# Chlorocebus sabaeus Ribosomal protein L10 like (RPL10L)

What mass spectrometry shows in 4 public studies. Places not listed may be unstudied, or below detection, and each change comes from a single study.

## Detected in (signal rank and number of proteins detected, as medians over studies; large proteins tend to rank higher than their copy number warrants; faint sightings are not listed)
- COS-7 cells: #220 of 7900 (1 study)
- Vero E6 cells (Chlorocebus sabaeus with Severe acute respiratory syndrome coronavirus 2): #1300 of 4400 (3 studies, 800 to 1400)
- Vero E6 cells: #1600 of 5100 (2 studies, 810 to 2300)